JAK2, Tyrosine-protein kinase JAK2, Homo sapiens [O60674]

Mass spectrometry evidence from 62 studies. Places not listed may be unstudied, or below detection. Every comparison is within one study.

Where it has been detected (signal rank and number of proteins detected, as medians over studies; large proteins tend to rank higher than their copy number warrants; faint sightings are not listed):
hTERT RPE-1 cells  no. 720 of 3800 (1 study)
platelets  no. 1400 of 3500 (4 studies, 550 to 1600)
OV81.2 cells  no. 2400 of 7200 (1 study)
blood neutrophils  no. 2100 of 5000 (1 study)
HEL92.1.7 cells  no. 2400 of 5800 (1 study)
iPSC-derived microglia  no. 2700 of 6700 (2 studies, 1900 to 3500)
mature monocyte-derived dendritic cells (Homo sapiens with human herpesvirus 1)  no. 2400 of 3800 (1 study)
THP-1 macrophages (Homo sapiens with Vaccinia virus)  no. 3400 of 7200 (1 study)
peripheral blood mononuclear cells  no. 3300 of 6300 (3 studies, 2800 to 4400)
THP-1 macrophages  no. 3500 of 7100 (1 study)
AML cells  no. 3200 of 6000 (1 study)
PEO1 cells  no. 3400 of 6300 (1 study)
HEL cells  no. 3200 of 5500 (1 study)
UT-7 cells  no. 3400 of 5900 (1 study)
SET-2 cells  no. 3500 of 5900 (1 study)
K562 cells  no. 4000 of 7700 (3 studies, 1600 to 4800)
pleura  no. 3400 of 5500 (1 study)
CD4+ T cells  no. 4100 of 7700 (2 studies, 3400 to 4800)
OVCAR-3 cells  no. 4400 of 8700 (2 studies, 2500 to 6300)
mesenchymal stem cells  no. 4000 of 7200 (2 studies, 2800 to 5200)
iPSC-derived macrophages  no. 4600 of 9100 (1 study)
monocyte-derived macrophages  no. 3700 of 5800 (1 study)
luminal progenitor cells  no. 3800 of 5800 (1 study)
OV231 cells  no. 4300 of 7200 (1 study)
lymphoma cell lines  no. 5300 of 9100 (1 study)
synovial membrane  no. 4700 of 7000 (1 study)
mesangial cells  no. 4800 of 6800 (1 study)
SK-MEL-28 cells  no. 6200 of 11000 (1 study)
NALM-6 cells  no. 5500 of 8100 (1 study)
colorectal tumor  no. 6100 of 10000 (1 study)
LS180 cells  no. 7000 of 11000 (1 study)
iPSC-derived cardiomyocytes  no. 7300 of 11000 (1 study)
HEK293 cells  no. 7500 of 11000 (1 study)

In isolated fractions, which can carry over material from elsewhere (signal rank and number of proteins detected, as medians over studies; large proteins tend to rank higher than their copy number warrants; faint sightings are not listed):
plasma cells, cell surface  no. 280 of 3500 (1 study)

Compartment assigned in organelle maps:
plasma membrane (UniProt gives endomembrane system and cytoplasm)  iNeurons

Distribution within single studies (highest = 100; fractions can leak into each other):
HCC1954 cells 100, HCC70 cells 87, BT-549 cells 80, MCF7 cells 65, down to LCC2 cells 36
MDA-MB-157 cells 100, MCF7 cells 84, BT-20 cells 79, HCC38 cells 64, down to T47D cells 40
HCC2157 cells 100, SUM185PE cells 55, MDA-MB-453 cells 55, BT-549 cells 45, down to MDA-MB-468 cells 31
HEL92.1.7 cells 100, UT-7 cells 50, SET-2 cells 48, MM1 cells 13, down to RS4;11 cells 8
Kasumi-10 cells 100, COG-LL-355h cells 52, CCRF-SB cells 45, COG-LL-356h cells 41, down to P12-ICHIKAWA cells 11

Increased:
ITM2B knockdown vs control [migrasomes purified from human 786-O renal carcinoma cells]: 1.5-fold (n=3)
IFN-beta deltaS13 10x vs mock [human A549 lung epithelial cells carrying an ISG15-promoter Renilla reporter (AIR cells)]: 2.1-fold (n=3)
interferon gamma vs untreated [cultured human brain endothelial cells]: 4.1-fold (n=3)
interferon gamma vs untreated [cultured human cardiac endothelial cells]: 4.2-fold (n=3)
development group (neonates and infants) vs children and adults [brain microvessels isolated from post-mortem human cortex]: 4.6-fold (n=10)
MG132 (from 2 h after infection) vs no MG132, in vaccinia virus infection at 12 h [human HFFF-TERT fibroblasts]: 1.7-fold (n=3)
interferon gamma vs untreated [cultured human umbilical vein endothelial cells]: 5.7-fold (n=3)
day 1 vs day 0 of neuronal differentiation [H9 human embryonic stem cells differentiating into induced neurons by NGN2 induction]: 1.3-fold (n=2)
day 4 vs day 0 of neuronal differentiation [H9 human embryonic stem cells differentiating into induced neurons by NGN2 induction]: 1.3-fold (n=2)
day 8 vs day 0 of neuronal differentiation [H9 human embryonic stem cells differentiating into induced neurons by NGN2 induction]: 1.4-fold (n=2)
day 10 vs day 0 of neuronal differentiation [H9 human embryonic stem cells differentiating into induced neurons by NGN2 induction]: 1.6-fold (n=2)
day 12 vs day 0 of neuronal differentiation [H9 human embryonic stem cells differentiating into induced neurons by NGN2 induction]: 1.5-fold (n=2)
TNFα and IL-1β stimulation (7 days) vs unstimulated [small extracellular vesicles from the supernatant of human iPSC-derived astrocytes]: quantified only in TNFα+IL-1β D7 (n=5)
day 60 vs day 5 of maturation, wild type [human iPSC-derived cardiomyocytes]: 5.6-fold (n=3)
iPSC-derived endothelial cells (day 21) vs undifferentiated iPSCs [human iPSC-derived endothelial cells vs human induced pluripotent stem cells]: 3.8-fold (n=3)
pitavastatin (24 h) vs DMSO, in LacZ-expressing cells [chronically BRAF-inhibitor adapted human K029A melanoma cells]: 1.4-fold (n=3)
interferon gamma vs untreated [cultured human kidney endothelial cells]: 4.3-fold (n=3)
interferon gamma vs untreated [cultured human liver endothelial cells]: 5.1-fold (n=3)
interferon gamma vs untreated [cultured human lung endothelial cells]: 4.1-fold (n=3)
IFN-γ (24 h) vs no IFN-γ, both with PTP4A1 siRNA [human NCI-H1944 lung adenocarcinoma cells]: 1.3-fold (n=3)
day 3 vs day 0 of neuronal induction, 2D culture [human ReNcell neural stem cells differentiated into neurons]: 1.8-fold (n=2)
day 8 vs day 0 of neuronal induction, 2D culture [human ReNcell neural stem cells differentiated into neurons]: 2.2-fold (n=2)
day 18 vs day 0 of neuronal induction, 2D culture [human ReNcell neural stem cells differentiated into neurons]: 1.6-fold (n=2)
day 3 vs day 0 of neuronal induction, 3D culture [human ReNcell neural stem cells differentiated into neurons]: 1.6-fold (n=2); this study has 2 more such comparisons
40 nM bis-HTE-dd-cGAMP for 18 h vs untreated [human THP-1 monocytic cells]: 3.6-fold (n=4)
MVA infection (12 h) vs mock-infected (12 h) [PMA-differentiated human THP-1 macrophages]: 1.3-fold (n=2)
heat-inactivated MVA (12 h) vs mock-infected (12 h) [PMA-differentiated human THP-1 macrophages]: 2.5-fold (n=2)

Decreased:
ionizing radiation-induced senescence vs proliferating cells [human hTERT RPE-1 retinal pigment epithelial cells]: 2-fold (n=4)
DMAG-17 (3 days) vs untreated [proliferative early-passage human IMR90 lung fibroblasts]: quantified only in untreated (n=3)
replicative senescence vs proliferative cells [human IMR90 lung fibroblasts]: 1.6-fold (n=4)
HSV-1 (MOI 1, 5 days) vs mock infection [human iPSC-derived (KOLF2.1J) neurons differentiated for 21 days]: 2-fold (n=3)
100 nM crenolanib vs DMSO control [extracellular vesicles secreted by human MOLM-14 acute myeloid leukemia cells]: 1.4-fold (n=3)
10 nM crenolanib plus 50 nM HPI-1 vs DMSO control [extracellular vesicles secreted by human MOLM-14 acute myeloid leukemia cells]: 1.5-fold (n=3)
compound T (48 h) vs DMSO [human PC3 cells]: 3.2-fold (n=3)
differentiation for 10 days vs undifferentiated, wild type [human SH-SY5Y neuroblastoma cells]: 2.1-fold (n=3)

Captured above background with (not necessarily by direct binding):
XO44 probe vs no-probe vehicle [XO44 probe pull-downs from human MV4-11 cells]: quantified only in Probe only (n=2)
XO44 probe vs no probe [XO44 probe pull-downs from human MV4-11 cells]: quantified only in Probe only (n=2)

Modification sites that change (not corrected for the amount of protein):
Y570 phosphotyrosine (O60674): BTK L528W vs wild-type BTK, both DMSO-treated [human TMD8 lymphoma cells expressing BTK]: 1.4-fold higher (n=2)
Y570 phosphotyrosine (O60674): pirtobrutinib vs DMSO in wild-type BTK cells [human TMD8 lymphoma cells expressing BTK]: 2.6-fold higher (n=2)
Y570 phosphotyrosine (O60674): pirtobrutinib vs DMSO in BTK L528W cells [human TMD8 lymphoma cells expressing BTK]: 2-fold higher (n=3)
Y570 phosphotyrosine (O60674): ETC-159 (56 h) vs vehicle [orthotopic xenograft tumours of human HPAF-II pancreatic cancer cells in NSG mice]: 1.7-fold higher (n=5)
Y934 phosphotyrosine (O60674): CRP-XL (10 µg/ml, 5 min) vs resting [washed blood platelets from healthy adult volunteers]: 2.1-fold lower (n=5)